DG 39:7

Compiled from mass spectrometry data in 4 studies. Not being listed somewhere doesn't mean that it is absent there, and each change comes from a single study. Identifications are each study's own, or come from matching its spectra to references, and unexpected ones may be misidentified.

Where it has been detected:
  Huh7 cells (Homo sapiens)	1 study
  liver (Mus musculus)	1 study
  kidney (Mus musculus)	1 study
  lung airways (Mus musculus)	1 study